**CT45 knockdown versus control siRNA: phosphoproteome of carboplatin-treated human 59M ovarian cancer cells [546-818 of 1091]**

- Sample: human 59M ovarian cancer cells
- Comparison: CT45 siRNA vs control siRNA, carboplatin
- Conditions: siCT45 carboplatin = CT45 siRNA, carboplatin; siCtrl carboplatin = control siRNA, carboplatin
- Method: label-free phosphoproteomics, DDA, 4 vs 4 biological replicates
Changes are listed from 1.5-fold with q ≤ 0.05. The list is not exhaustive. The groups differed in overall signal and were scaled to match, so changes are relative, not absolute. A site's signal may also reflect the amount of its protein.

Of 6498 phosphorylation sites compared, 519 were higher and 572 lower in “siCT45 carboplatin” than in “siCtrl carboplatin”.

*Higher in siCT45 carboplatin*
- MAP1B S1376 – Microtubule-associated protein 1B [P46821]  2.1×, 4/4 agree, q=0.007
- CBX3 S93 – Chromobox protein homolog 3 [Q13185]  2.1×, 4/4 agree, q=0.03
- SRSF2 S189 and/or S191 – Serine/arginine-rich splicing factor 2 [Q01130]  2.1×, 4/4 agree, q=0.02
- LMNA S406 – Prelamin-A/C [P02545]  2.1×, 4/4 agree, q=0.02
- RPS6KB1 S441 – Ribosomal protein S6 kinase beta-1 [P23443]  2.1×, 4/4 agree, q=0.009
- RPS6KB1 T444 and/or S447 – Ribosomal protein S6 kinase beta-1 [P23443]  2.1×, 4/4 agree, q=0.009
- AFDN S1782 – Afadin [P55196]  2.1×, 4/4 agree, q=0.004
- AFF4 S1055 and/or S1058 – AF4/FMR2 family member 4 [Q9UHB7]  2.1×, 2/2 agree, q=0.02
- ITPRID2 S427 – Protein ITPRID2 [P28290]  2.1×, 3/3 agree, q=0.03
- SRRM1 S636 – Serine/arginine repetitive matrix protein 1 [Q8IYB3]  2.1×, 3/3 agree, q=0.01
- MPRIP S289 – Myosin phosphatase Rho-interacting protein [Q6WCQ1]  2.1×, 4/4 agree, q=0.01
- RPS6 S235 – Small ribosomal subunit protein eS6 [P62753]  2.1×, 4/4 agree, q=0.005
- MAP7D1 S552 – MAP7 domain-containing protein 1 [Q3KQU3]  2.1×, 4/4 agree, q=0.003
- TGFB1I1 S194 – Transforming growth factor beta-1-induced transcript 1 protein [O43294]  2.1×, 4/4 agree, q=0.003
- TJP1 S175 – Tight junction protein 1 [Q07157]  2.1×, 4/4 agree, q=0.01
- AKAP11 S422 and/or S433 – A-kinase anchor protein 11 [Q9UKA4]  2.1×, 3/3 agree, q=0.04
- SRRM2 S295 and/or S297 – Serine/arginine repetitive matrix protein 2 [Q9UQ35]  2.1×, 4/4 agree, q=0.01
- MAST2 S1503 and/or S1504 – Microtubule-associated serine/threonine-protein kinase 2 [Q6P0Q8]  2.1×, 3/3 agree, q=0.03
- RPS6 S247 – Small ribosomal subunit protein eS6 [P62753]  2.1×, 4/4 agree, q=0.01
- MDC1 S453 and/or T455 – Mediator of DNA damage checkpoint protein 1 [Q14676]  2.1×, 3/3 agree, q=0.02
- SLC26A2 S16 – Sulfate transporter [P50443]  2.1×, 4/4 agree, q=0.008
- ZEB1 S33 – Zinc finger E-box-binding homeobox 1 [P37275]  2.1×, 2/2 agree, q=0.05
- ZEB1 S31 – Zinc finger E-box-binding homeobox 1 [P37275]  2.1×, 2/2 agree, q=0.05
- NUCKS1 T202 – Nuclear ubiquitous casein and cyclin-dependent kinase substrate 1 [Q9H1E3]  2.1×, 4/4 agree, q=0.005
- REPS1 S537 – RalBP1-associated Eps domain-containing protein 1 [Q96D71]  2.1×, 4/4 agree, q=0.04
- PHLDB1 S520 – Pleckstrin homology-like domain family B member 1 [Q86UU1]  2.1×, 4/4 agree, q=0.03
- PHLDB1 S518 – Pleckstrin homology-like domain family B member 1 [Q86UU1]  2.1×, 4/4 agree, q=0.03
- NUMBL S263 – Numb-like protein [Q9Y6R0]  2×, 4/4 agree, q=0.02
- DNAJC1 S430 – DnaJ homolog subfamily C member 1 [Q96KC8]  2×, 4/4 agree, q=0.01
- NEXN S160 – Nexilin [Q0ZGT2]  2×, 4/4 agree, q=0.003
- ARHGAP1 S51 – Rho GTPase-activating protein 1 [Q07960]  2×, 4/4 agree, q=0.04
- CMTR1 S63 – Cap-specific mRNA (nucleoside-2'-O-)-methyltransferase 1 [Q8N1G2]  2×, 4/4 agree, q=0.04
- CMTR1 S66 – Cap-specific mRNA (nucleoside-2'-O-)-methyltransferase 1 [Q8N1G2]  2×, 4/4 agree, q=0.04
- SRRM2 S952 – Serine/arginine repetitive matrix protein 2 [Q9UQ35]  2×, 4/4 agree, q=0.02
- RPS6 S242 – Small ribosomal subunit protein eS6 [P62753]  2×, 3/3 agree, q=0.02
- SPEN S2481 and/or S2493 – Msx2-interacting protein [Q96T58]  2×, 2/2 agree, q=0.04
- SRRM2 S954 – Serine/arginine repetitive matrix protein 2 [Q9UQ35]  2×, 4/4 agree, q=0.02
- CLASP2 S503 and/or S507 – CLIP-associating protein 2 [O75122]  2×, 4/4 agree, q=0.03
- SLBP S20 and/or S23 – Histone RNA hairpin-binding protein [Q14493]  2×, 4/4 agree, q=0.03
- MAP1B T1270 – Microtubule-associated protein 1B [P46821]  2×, 3/3 agree, q=0.02
- IRF2BPL S657 – Probable E3 ubiquitin-protein ligase IRF2BPL [Q9H1B7]  2×, 4/4 agree, q=0.01
- ZYX S288 – Zyxin [Q15942]  2×, 4/4 agree, q=0.01
- MAP7D1 S116 – MAP7 domain-containing protein 1 [Q3KQU3]  2×, 4/4 agree, q=0.004
- MAP1B S1919 – Microtubule-associated protein 1B [P46821]  2×, 4/4 agree, q=0.01
- DCLK1 S332 – Serine/threonine-protein kinase DCLK1 [O15075]  2×, 4/4 agree, q=0.04
- ZNF280C S118 – Zinc finger protein 280C [Q8ND82]  2×, 4/4 agree, q=0.01
- UBE2J1 S268 – Ubiquitin-conjugating enzyme E2 J1 [Q9Y385]  2×, 2/2 agree, q=0.04
- ZC3H13 S831 and/or S833 and/or S837 – Zinc finger CCCH domain-containing protein 13 [Q5T200]  2×, 4/4 agree, q=0.01
- HIRIP3 T84 and/or S87 – HIRA-interacting protein 3 [Q9BW71]  2×, 4/4 agree, q=0.02
- MAP1B S1779 – Microtubule-associated protein 1B [P46821]  2×, 4/4 agree, q=0.006
- TEX2 S270 – Testis-expressed protein 2 [Q8IWB9]  2×, 4/4 agree, q=0.02
- SRRM2 S2044 and/or S2046 – Serine/arginine repetitive matrix protein 2 [Q9UQ35]  2×, 4/4 agree, q=0.03
- SRRM2 S1824 – Serine/arginine repetitive matrix protein 2 [Q9UQ35]  2×, 4/4 agree, q=0.01
- MAP1B S1917 – Microtubule-associated protein 1B [P46821]  2×, 4/4 agree, q=0.02
- MAP7D1 S548 – MAP7 domain-containing protein 1 [Q3KQU3]  2×, 4/4 agree, q=0.004
- CENPF S1726 – Centromere protein F [P49454]  2×, 4/4 agree, q=0.04
- RANBP2/RGPD4/RGPD5 S2246 – E3 SUMO-protein ligase RanBP2 [P49792]  2×, 3/3 agree, q=0.04
- INCENP T213 – Inner centromere protein [Q9NQS7]  2×, 4/4 agree, q=0.03
- RPS6 S236 – Small ribosomal subunit protein eS6 [P62753]  2×, 4/4 agree, q=0.006
- DNAJC1 S479 and/or S480 – DnaJ homolog subfamily C member 1 [Q96KC8]  2×, 4/4 agree, q=0.005
- DKC1 S453 – H/ACA ribonucleoprotein complex subunit DKC1 [O60832]  2×, 4/4 agree, q=0.006
- JMJD1C S319 – Probable JmjC domain-containing histone demethylation protein 2C [Q15652]  2×, 3/3 agree, q=0.04
- SRRM2 S1972 and/or S1975 – Serine/arginine repetitive matrix protein 2 [Q9UQ35]  1.9×, 4/4 agree, q=0.04
- RPS6 S244 – Small ribosomal subunit protein eS6 [P62753]  1.9×, 4/4 agree, q=0.05
- EPB41L2 S718 – Band 4.1-like protein 2 [O43491]  1.9×, 4/4 agree, q=0.05
- DKC1 S451 – H/ACA ribonucleoprotein complex subunit DKC1 [O60832]  1.9×, 4/4 agree, q=0.01
- CLGN S594 – Calmegin [O14967]  1.9×, 4/4 agree, q=0.009
- TOP2B S1526 – DNA topoisomerase 2-beta [Q02880]  1.9×, 3/3 agree, q=0.05
- SLK S348 – STE20-like serine/threonine-protein kinase [Q9H2G2]  1.9×, 3/3 agree, q=0.05
- TOP2A S1392 – DNA topoisomerase 2-alpha [P11388]  1.9×, 4/4 agree, q=0.04
- SMC4 S41 – Structural maintenance of chromosomes protein 4 [Q9NTJ3]  1.9×, 4/4 agree, q=0.02
- DAPK3 S311 and/or S312 – Death-associated protein kinase 3 [O43293]  1.9×, 4/4 agree, q=0.01
- WASHC2C S333 – WASH complex subunit 2C [Q9Y4E1]  1.9×, 4/4 agree, q=0.04
- DDR2 S461 – Discoidin domain-containing receptor 2 [Q16832]  1.9×, 4/4 agree, q=0.01
- ABLIM3 S379 – Actin-binding LIM protein 3 [O94929]  1.9×, 4/4 agree, q=0.02
- CAP1 S310 – Adenylyl cyclase-associated protein 1 [Q01518]  1.9×, 4/4 agree, q=0.02
- DDX47 S14 – Probable ATP-dependent RNA helicase DDX47 [Q9H0S4]  1.9×, 3/3 agree, q=0.01
- B4GALT1 S74 – Beta-1,4-galactosyltransferase 1 [P15291]  1.9×, 3/3 agree, q=0.04
- MDC1 S955 – Mediator of DNA damage checkpoint protein 1 [Q14676]  1.9×, 4/4 agree, q=0.04
- UBE2J1 T267 – Ubiquitin-conjugating enzyme E2 J1 [Q9Y385]  1.9×, 4/4 agree, q=0.02
- SRRM2 S1893 – Serine/arginine repetitive matrix protein 2 [Q9UQ35]  1.9×, 4/4 agree, q=0.04
- SRRM2 S1890 – Serine/arginine repetitive matrix protein 2 [Q9UQ35]  1.9×, 4/4 agree, q=0.04
- LRP12 S652 – Low-density lipoprotein receptor-related protein 12 [Q9Y561]  1.9×, 4/4 agree, q=0.01
- LRP12 T655 – Low-density lipoprotein receptor-related protein 12 [Q9Y561]  1.9×, 4/4 agree, q=0.01
- CHAMP1 S452 – Chromosome alignment-maintaining phosphoprotein 1 [Q96JM3]  1.9×, 2/2 agree, q=0.05
- SRRM2 S1439 – Serine/arginine repetitive matrix protein 2 [Q9UQ35]  1.9×, 4/4 agree, q=0.02
- ANK2 S3823 – Ankyrin-2 [Q01484]  1.9×, 4/4 agree, q=0.04
- INCENP S197 – Inner centromere protein [Q9NQS7]  1.9×, 4/4 agree, q=0.02
- TNS1 S1398 – Tensin-1 [Q9HBL0]  1.9×, 4/4 agree, q=0.02
- TOP2B S1424 – DNA topoisomerase 2-beta [Q02880]  1.9×, 4/4 agree, q=0.02
- SRRM2 S1984 – Serine/arginine repetitive matrix protein 2 [Q9UQ35]  1.9×, 4/4 agree, q=0.04
- NRBP2 T409 and/or T411 – Nuclear receptor-binding protein 2 [Q9NSY0]  1.9×, 4/4 agree, q=0.02
- NEXN S162 – Nexilin [Q0ZGT2]  1.9×, 4/4 agree, q=0.007
- ABLIM1 S452 – Actin-binding LIM protein 1 [O14639]  1.9×, 2/2 agree, q=0.04
- DTL T516 – Denticleless protein homolog [Q9NZJ0]  1.9×, 4/4 agree, q=0.04
- CHTF18 S73 – Chromosome transmission fidelity protein 18 homolog [Q8WVB6]  1.9×, 3/3 agree, q=0.03
- AFDN S1173 – Afadin [P55196]  1.9×, 4/4 agree, q=0.02
- PJA2 S309 – E3 ubiquitin-protein ligase Praja-2 [O43164]  1.9×, 4/4 agree, q=0.05
- NHSL1 S1386 and/or S1388 – NHS-like protein 1 [Q5SYE7]  1.9×, 4/4 agree, q=0.02
- ABLIM3 S372 – Actin-binding LIM protein 3 [O94929]  1.9×, 4/4 agree, q=0.02
- SRRM2 S1888 – Serine/arginine repetitive matrix protein 2 [Q9UQ35]  1.9×, 4/4 agree, q=0.04
- SRRM2 T1892 – Serine/arginine repetitive matrix protein 2 [Q9UQ35]  1.9×, 4/4 agree, q=0.04
- GATAD2A S114 – Transcriptional repressor p66-alpha [Q86YP4]  1.9×, 3/3 agree, q=0.03
- MYO9B S1114 – Unconventional myosin-IXb [Q13459]  1.9×, 4/4 agree, q=0.02
- DLG5 T984 – Disks large homolog 5 [Q8TDM6]  1.9×, 4/4 agree, q=0.007
- OSBP S385 – Oxysterol-binding protein 1 [P22059]  1.9×, 4/4 agree, q=0.04
- SRRM1 S463 – Serine/arginine repetitive matrix protein 1 [Q8IYB3]  1.9×, 4/4 agree, q=0.04
- HMGA1 T53 – High mobility group protein HMG-I/HMG-Y [P17096]  1.9×, 4/4 agree, q=0.02
- ZC3HAV1 S275 – Zinc finger CCCH-type antiviral protein 1 [Q7Z2W4]  1.9×, 4/4 agree, q=0.02
- RBM10 S801 and/or S803 – RNA-binding protein 10 [A0A0A0MR66]  1.9×, 4/4 agree, q=0.03
- CTNND1 S346 – Catenin delta-1 [O60716]  1.9×, 4/4 agree, q=0.04
- ZEB1 S645 – Zinc finger E-box-binding homeobox 1 [P37275]  1.9×, 4/4 agree, q=0.04
- PATL1 S179 – Protein PAT1 homolog 1 [Q86TB9]  1.9×, 4/4 agree, q=0.03
- KMT2A S1056 – Histone-lysine N-methyltransferase 2A [Q03164]  1.9×, 3/3 agree, q=0.02
- NES S471 – Nestin [P48681]  1.9×, 4/4 agree, q=0.04
- SRRM2 S2100 – Serine/arginine repetitive matrix protein 2 [Q9UQ35]  1.9×, 4/4 agree, q=0.02
- CCDC86 S80 – Coiled-coil domain-containing protein 86 [Q9H6F5]  1.8×, 4/4 agree, q=0.02
- TOR1AIP1 S154 – Torsin-1A-interacting protein 1 [Q5JTV8]  1.8×, 4/4 agree, q=0.04
- ZNF185 T447 – Zinc finger protein 185 [O15231]  1.8×, 4/4 agree, q=0.01
- LMO7 S988 – LIM domain only protein 7 [Q8WWI1]  1.8×, 4/4 agree, q=0.05
- SRRM2 S1987 – Serine/arginine repetitive matrix protein 2 [Q9UQ35]  1.8×, 4/4 agree, q=0.04
- EML4 S146 – Echinoderm microtubule-associated protein-like 4 [Q9HC35]  1.8×, 4/4 agree, q=0.03
- TNS1 S1032 – Tensin-1 [Q9HBL0]  1.8×, 4/4 agree, q=0.03
- SSH1 S940 – Protein phosphatase Slingshot homolog 1 [Q8WYL5]  1.8×, 3/3 agree, q=0.03
- ARHGAP21 S1518 – Rho GTPase-activating protein 21 [Q5T5U3]  1.8×, 4/4 agree, q=0.02
- ARHGAP21 S1514 – Rho GTPase-activating protein 21 [Q5T5U3]  1.8×, 4/4 agree, q=0.02
- CTNNA1 T658 – Catenin alpha-1 [P35221]  1.8×, 4/4 agree, q=0.03
- SMTN S251 – Smoothelin [P53814]  1.8×, 4/4 agree, q=0.01
- PPP1R3D S77 – Protein phosphatase 1 regulatory subunit 3D [O95685]  1.8×, 3/3 agree, q=0.04
- AKAP12 S787 – A-kinase anchor protein 12 [Q02952]  1.8×, 3/3 agree, q=0.02
- INCENP S312 – Inner centromere protein [Q9NQS7]  1.8×, 3/3 agree, q=0.04
- MAP1B S1793 – Microtubule-associated protein 1B [P46821]  1.8×, 4/4 agree, q=0.05
- PPIG S544 and/or S546 – Peptidyl-prolyl cis-trans isomerase G [Q13427]  1.8×, 2/2 agree, q=0.03
- MAGED2 S162 – Melanoma-associated antigen D2 [Q9UNF1]  1.8×, 4/4 agree, q=0.03
- ZFC3H1 S1303 – Zinc finger C3H1 domain-containing protein [O60293]  1.8×, 4/4 agree, q=0.02
- ZFC3H1 S1304 – Zinc finger C3H1 domain-containing protein [O60293]  1.8×, 4/4 agree, q=0.02

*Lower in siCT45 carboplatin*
- NUCKS1 S79 – Nuclear ubiquitous casein and cyclin-dependent kinase substrate 1 [Q9H1E3]  2×, 4/4 agree, q=0.02
- CTR9 S1085 – RNA polymerase-associated protein CTR9 homolog [Q6PD62]  2×, 3/3 agree, q=0.01
- SRRM1 S675 – Serine/arginine repetitive matrix protein 1 [Q8IYB3]  2×, 4/4 agree, q=0.02
- TCOF1 S1350 – Treacle protein [Q13428]  2×, 4/4 agree, q=0.02
- SPECC1L S887 – Cytospin-A [Q69YQ0]  2×, 4/4 agree, q=0.04
- KTN1 S75 – Kinectin [Q86UP2]  2×, 4/4 agree, q=0.008
- HNRNPL S185 – Heterogeneous nuclear ribonucleoprotein L [P14866]  2×, 3/3 agree, q=0.03
- WNK1 S174 – Serine/threonine-protein kinase WNK1 [Q9H4A3]  2×, 4/4 agree, q=0.01
- NME1 S122 – Nucleoside diphosphate kinase A [P15531]  2×, 4/4 agree, q=0.01
- DNAJC5 S10 – DnaJ homolog subfamily C member 5 [Q9H3Z4]  2×, 4/4 agree, q=0.02
- MAP4 S928 – Microtubule-associated protein 4 [P27816]  2×, 4/4 agree, q=0.01
- TRAF2 T7 and/or S11 – TNF receptor-associated factor 2 [Q12933]  2×, 4/4 agree, q=0.03
- NIBAN1 S622 – Protein Niban 1 [Q9BZQ8]  2×, 4/4 agree, q=0.005
- VIM T426 – Vimentin [P08670]  2×, 2/2 agree, q=0.02
- SEPTIN7 T426 – Septin-7 [Q16181]  2×, 4/4 agree, q=0.03
- NEFH S532 – Neurofilament heavy polypeptide [P12036]  2×, 4/4 agree, q=0.04
- PRPF38B S318 and/or S320 – Pre-mRNA-splicing factor 38B [Q5VTL8]  2×, 4/4 agree, q=0.04
- CARHSP1 S52 – Calcium-regulated heat-stable protein 1 [Q9Y2V2]  2×, 3/3 agree, q=0.02
- SERBP1 S197 – SERPINE1 mRNA-binding protein 1 [Q8NC51]  2×, 2/2 agree, q=0.03
- SLC35B2 S427 – Adenosine 3'-phospho 5'-phosphosulfate transporter 1 [Q8TB61]  2×, 3/3 agree, q=0.02
- PPIG S744 – Peptidyl-prolyl cis-trans isomerase G [Q13427]  2×, 3/3 agree, q=0.02
- NIBAN1 S602 – Protein Niban 1 [Q9BZQ8]  2×, 4/4 agree, q=0.005
- MAP4 S1073 – Microtubule-associated protein 4 [P27816]  2×, 4/4 agree, q=0.01
- MYBBP1A S1163 – Myb-binding protein 1A [Q9BQG0]  2×, 4/4 agree, q=0.03
- VAPB S160 – Vesicle-associated membrane protein-associated protein B/C [O95292]  2×, 4/4 agree, q=0.02
- LIMA1 S365 – LIM domain and actin-binding protein 1 [Q9UHB6]  2×, 4/4 agree, q=0.04
- IRF2BP2 S175 – Interferon regulatory factor 2-binding protein 2 [Q7Z5L9]  2×, 4/4 agree, q=0.02
- NEFH S546 – Neurofilament heavy polypeptide [P12036]  2×, 4/4 agree, q=0.02
- EXOC7 S250 – Exocyst complex component 7 [Q9UPT5]  2×, 4/4 agree, q=0.02
- PPIG T748 – Peptidyl-prolyl cis-trans isomerase G [Q13427]  2×, 4/4 agree, q=0.01
- SETD2 S624 – Histone-lysine N-methyltransferase SETD2 [Q9BYW2]  2×, 4/4 agree, q=0.03
- BNIP3 S95 – BCL2/adenovirus E1B 19 kDa protein-interacting protein 3 [Q12983]  2×, 2/2 agree, q=0.04
- THRAP3 S682 – Thyroid hormone receptor-associated protein 3 [Q9Y2W1]  2×, 4/4 agree, q=0.04
- GTF2F1 S436 – General transcription factor IIF subunit 1 [P35269]  2×, 2/2 agree, q=0.03
- SRRT S4 – Serrate RNA effector molecule homolog [Q9BXP5]  2×, 3/3 agree, q=0.02
- RBM10 S788 – RNA-binding protein 10 [A0A0A0MR66]  2×, 4/4 agree, q=0.04
- ASAP1 S1027 – Arf-GAP with SH3 domain, ANK repeat and PH domain-containing protein 1 [Q9ULH1]  2×, 3/3 agree, q=0.01
- MYO5A/MYO1C/MYH9/… S218 – Unconventional myosin-Va [Q9Y4I1]  2×, 2/2 agree, q=0.04
- KRT8 S274 – Keratin, type II cytoskeletal 8 [P05787]  2×, 4/4 agree, q=0.02
- ZC3H18 S893 – Zinc finger CCCH domain-containing protein 18 [Q86VM9]  1.9×, 4/4 agree, q=0.01
- SRRM2 S1014 – Serine/arginine repetitive matrix protein 2 [Q9UQ35]  1.9×, 4/4 agree, q=0.02
- HDGF S239 – Hepatoma-derived growth factor [P51858]  1.9×, 3/3 agree, q=0.04
- WDR43 S77 – WD repeat-containing protein 43 [Q15061]  1.9×, 4/4 agree, q=0.04
- CFL1 S3 – Cofilin-1 [P23528]  1.9×, 4/4 agree, q=0.02
- PCM1 S119 – Pericentriolar material 1 protein [Q15154]  1.9×, 4/4 agree, q=0.03
- PEX14 S265 – Peroxisomal membrane protein PEX14 [O75381]  1.9×, 4/4 agree, q=0.01
- MYO18A S728 – Unconventional myosin-XVIIIa [Q92614]  1.9×, 4/4 agree, q=0.04
- DNAJC5 S15 – DnaJ homolog subfamily C member 5 [Q9H3Z4]  1.9×, 2/2 agree, q=0.03
- TBXA2R S331 – Thromboxane A2 receptor [P21731]  1.9×, 3/3 agree, q=0.04
- RPTOR S722 – Regulatory-associated protein of mTOR [Q8N122]  1.9×, 4/4 agree, q=0.03
- LARP4 S722 – La-related protein 4 [Q71RC2]  1.9×, 3/3 agree, q=0.05
- RPRD2 T723 – Regulation of nuclear pre-mRNA domain-containing protein 2 [Q5VT52]  1.9×, 2/2 agree, q=0.02
- CTTNBP2NL S481 – CTTNBP2 N-terminal-like protein [Q9P2B4]  1.9×, 4/4 agree, q=0.04
- HNRNPC S238 – Heterogeneous nuclear ribonucleoproteins C1/C2 [P07910]  1.9×, 4/4 agree, q=0.01
- TUT4 S49 – Terminal uridylyltransferase 4 [Q5TAX3]  1.9×, 4/4 agree, q=0.01
- ATXN1 S238 – Ataxin-1 [P54253]  1.9×, 4/4 agree, q=0.03
- NCL T84 – Nucleolin [P19338]  1.9×, 4/4 agree, q=0.04
- PEX19 S35 – Peroxisomal biogenesis factor 19 [P40855]  1.9×, 4/4 agree, q=0.009
- BICC1 S612 – Protein bicaudal C homolog 1 [Q9H694]  1.9×, 3/3 agree, q=0.04
- DBN1 S142 – Drebrin [Q16643]  1.9×, 4/4 agree, q=0.02
- SRRM1 S260 – Serine/arginine repetitive matrix protein 1 [Q8IYB3]  1.9×, 4/4 agree, q=0.02
- REPS1 S709 – RalBP1-associated Eps domain-containing protein 1 [Q96D71]  1.9×, 4/4 agree, q=0.02
- MAP7D1 S399 – MAP7 domain-containing protein 1 [Q3KQU3]  1.9×, 4/4 agree, q=0.04
- CLASP1 S588 – CLIP-associating protein 1 [Q7Z460]  1.9×, 3/3 agree, q=0.03
- EEF1D S133 – Elongation factor 1-delta [P29692]  1.9×, 4/4 agree, q=0.01
- RSF1 S473 – Remodeling and spacing factor 1 [Q96T23]  1.9×, 4/4 agree, q=0.01
- MAP4 S941 – Microtubule-associated protein 4 [P27816]  1.9×, 4/4 agree, q=0.008
- SPEG S526 – Striated muscle preferentially expressed protein kinase [Q15772]  1.9×, 2/2 agree, q=0.02
- H3C1 S29 – Histone H3.1 [P68431]  1.9×, 4/4 agree, q=0.02
- ARHGEF11 S271 – Rho guanine nucleotide exchange factor 11 [O15085]  1.9×, 4/4 agree, q=0.01
- ARHGEF12 S1389 – Rho guanine nucleotide exchange factor 12 [Q9NZN5]  1.9×, 4/4 agree, q=0.02
- CHAMP1 S459 – Chromosome alignment-maintaining phosphoprotein 1 [Q96JM3]  1.9×, 3/3 agree, q=0.03
- KRT18 S7 – Keratin, type I cytoskeletal 18 [P05783]  1.9×, 4/4 agree, q=0.007
- AIFM1 S268 – Apoptosis-inducing factor 1, mitochondrial [O95831]  1.9×, 3/3 agree, q=0.04
- CCDC82 S131 – Coiled-coil domain-containing protein 82 [Q8N4S0]  1.9×, 4/4 agree, q=0.04
- AHNAK S570 – Neuroblast differentiation-associated protein AHNAK [Q09666]  1.9×, 4/4 agree, q=0.04
- AKAP12 S514 – A-kinase anchor protein 12 [Q02952]  1.9×, 3/3 agree, q=0.03
- VIM S430 – Vimentin [P08670]  1.9×, 4/4 agree, q=0.01
- SVIL T852 – Supervillin [O95425]  1.9×, 4/4 agree, q=0.02
- MAP3K20 S633 – Mitogen-activated protein kinase kinase kinase 20 [Q9NYL2]  1.9×, 4/4 agree, q=0.02
- KMT2A S3527 – Histone-lysine N-methyltransferase 2A [Q03164]  1.9×, 4/4 agree, q=0.01
- WNK1 S2372 – Serine/threonine-protein kinase WNK1 [Q9H4A3]  1.9×, 4/4 agree, q=0.04
- U2AF2 S79 – Splicing factor U2AF 65 kDa subunit [P26368]  1.9×, 4/4 agree, q=0.04
- KRT18 S34 – Keratin, type I cytoskeletal 18 [P05783]  1.9×, 4/4 agree, q=0.009
- TBC1D10B T152 – TBC1 domain family member 10B [Q4KMP7]  1.9×, 4/4 agree, q=0.01
- PCM1 S116 – Pericentriolar material 1 protein [Q15154]  1.9×, 4/4 agree, q=0.03
- MAST2 S148 – Microtubule-associated serine/threonine-protein kinase 2 [Q6P0Q8]  1.9×, 4/4 agree, q=0.02
- MARK2 S571 – Serine/threonine-protein kinase MARK2 [Q7KZI7]  1.9×, 4/4 agree, q=0.03
- KRR1 S3 – KRR1 small subunit processome component homolog [Q13601]  1.9×, 4/4 agree, q=0.02
- THOC2 S1417 – THO complex subunit 2 [Q8NI27]  1.9×, 3/3 agree, q=0.03
- CIC S2291 – Protein capicua homolog [Q96RK0]  1.9×, 4/4 agree, q=0.02
- RAD23B S160 – UV excision repair protein RAD23 homolog B [P54727]  1.9×, 4/4 agree, q=0.02
- MEPCE T213 – 7SK snRNA methylphosphate capping enzyme [Q7L2J0]  1.9×, 4/4 agree, q=0.01
- CAMSAP2 S599 – Calmodulin-regulated spectrin-associated protein 2 [Q08AD1]  1.9×, 4/4 agree, q=0.01
- MXRA7 S128 – Matrix-remodeling-associated protein 7 [P84157]  1.9×, 4/4 agree, q=0.02
- SRRM1 S756 – Serine/arginine repetitive matrix protein 1 [Q8IYB3]  1.9×, 4/4 agree, q=0.04
- ARHGAP5 S1218 – Rho GTPase-activating protein 5 [Q13017]  1.9×, 3/3 agree, q=0.02
- RSRC2 S4 – Arginine/serine-rich coiled-coil protein 2 [Q7L4I2]  1.9×, 4/4 agree, q=0.03
- CIC S2282 – Protein capicua homolog [Q96RK0]  1.9×, 4/4 agree, q=0.02
- PYGO2 T302 – Pygopus homolog 2 [Q9BRQ0]  1.9×, 4/4 agree, q=0.02
- CDK13 S525 – Cyclin-dependent kinase 13 [Q14004]  1.9×, 3/3 agree, q=0.03
- RB1CC1 S642 – RB1-inducible coiled-coil protein 1 [Q8TDY2]  1.8×, 2/2 agree, q=0.04
- TBC1D9B S411 – TBC1 domain family member 9B [Q66K14]  1.8×, 4/4 agree, q=0.007
- UBA1 S13 – Ubiquitin-like modifier-activating enzyme 1 [P22314]  1.8×, 4/4 agree, q=0.02
- GIT2 S418 and/or S421 – ARF GTPase-activating protein GIT2 [Q14161]  1.8×, 4/4 agree, q=0.01
- ALS2 S492 – Alsin [Q96Q42]  1.8×, 4/4 agree, q=0.02
- ALS2 S483 – Alsin [Q96Q42]  1.8×, 4/4 agree, q=0.02
- NCOA3 S728 – Nuclear receptor coactivator 3 [Q9Y6Q9]  1.8×, 4/4 agree, q=0.03
- TRAFD1 S327 – TRAF-type zinc finger domain-containing protein 1 [O14545]  1.8×, 4/4 agree, q=0.01
- TBC1D22A S132 – TBC1 domain family member 22A [Q8WUA7]  1.8×, 4/4 agree, q=0.03
- CDH11 S714 – Cadherin-11 [P55287]  1.8×, 2/2 agree, q=0.04
- FLNA S2152 – Filamin-A [P21333]  1.8×, 4/4 agree, q=0.04
- ZNF608 S627 – Zinc finger protein 608 [Q9ULD9]  1.8×, 4/4 agree, q=0.02
- RMDN3 S46 – Regulator of microtubule dynamics protein 3 [Q96TC7]  1.8×, 4/4 agree, q=0.04
- CHEK1 S317 – Serine/threonine-protein kinase Chk1 [O14757]  1.8×, 3/3 agree, q=0.04
- TLE3 T328 – Transducin-like enhancer protein 3 [Q04726]  1.8×, 4/4 agree, q=0.02
- MRGBP S195 – MRG/MORF4L-binding protein [Q9NV56]  1.8×, 4/4 agree, q=0.04
- RBM6 S891 – RNA-binding protein 6 [P78332]  1.8×, 4/4 agree, q=0.01
- WNK4 S1217 – Serine/threonine-protein kinase WNK4 [Q96J92]  1.8×, 4/4 agree, q=0.01
- H1-10 S31 – Histone H1.10 [Q92522]  1.8×, 4/4 agree, q=0.05
- RALBP1 S463 – RalA-binding protein 1 [Q15311]  1.8×, 4/4 agree, q=0.03
- BAIAP2L1 T276 – BAR/IMD domain-containing adapter protein 2-like 1 [Q9UHR4]  1.8×, 4/4 agree, q=0.02
- EDC4 S879 – Enhancer of mRNA-decapping protein 4 [Q6P2E9]  1.8×, 4/4 agree, q=0.03
- STIM1 S512 – Stromal interaction molecule 1 [Q13586]  1.8×, 4/4 agree, q=0.03
- STIM2 S523 – Stromal interaction molecule 2 [Q9P246]  1.8×, 3/3 agree, q=0.03
- VPS50 S559 – Syndetin [Q96JG6]  1.8×, 4/4 agree, q=0.009
- NPM1 S243 – Nucleophosmin [P06748]  1.8×, 4/4 agree, q=0.03
- PRKAB1 S108 – 5'-AMP-activated protein kinase subunit beta-1 [Q9Y478]  1.8×, 4/4 agree, q=0.03
- BASP1 S164 – Brain acid soluble protein 1 [P80723]  1.8×, 4/4 agree, q=0.02
- PRRC2C S2694 – Protein PRRC2C [Q9Y520]  1.8×, 3/3 agree, q=0.05
- AHDC1 S846 and/or S849 – Transcription factor Gibbin [Q5TGY3]  1.8×, 4/4 agree, q=0.02
- PSMA3 S250 – Proteasome subunit alpha type-3 [P25788]  1.8×, 4/4 agree, q=0.02
- HMGN1 S89 – Non-histone chromosomal protein HMG-14 [P05114]  1.8×, 4/4 agree, q=0.02
- SLC17A5 S16 – Sialin [Q9NRA2]  1.8×, 4/4 agree, q=0.02
- PRPF3 S619 – U4/U6 small nuclear ribonucleoprotein Prp3 [O43395]  1.8×, 4/4 agree, q=0.01
- LIMA1 S698 – LIM domain and actin-binding protein 1 [Q9UHB6]  1.8×, 4/4 agree, q=0.01
- PHLDB2 S493 – Pleckstrin homology-like domain family B member 2 [Q86SQ0]  1.8×, 4/4 agree, q=0.02